# IES6, Chromatin-remodeling complex subunit IES6 in Saccharomyces cerevisiae [P32617]

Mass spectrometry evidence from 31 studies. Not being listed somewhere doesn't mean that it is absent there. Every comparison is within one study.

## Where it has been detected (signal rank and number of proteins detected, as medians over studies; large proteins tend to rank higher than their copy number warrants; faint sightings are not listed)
- cultured cells [no. 1900 of 3700 (29 studies, middle half 1500 to 2200)]

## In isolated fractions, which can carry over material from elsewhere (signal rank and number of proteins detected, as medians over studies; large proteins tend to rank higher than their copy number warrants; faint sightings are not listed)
- cultured cells, chromatin [no. 540 of 4300 (2 studies, 490 to 600)]

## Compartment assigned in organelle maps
- nucleus [yeast cells]

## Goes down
- chromatin fraction of alpha-factor G1-arrested Saccharomyces cerevisiae cells | Zeocin vs untreated, in wild-type cells | 2.9× (n=3)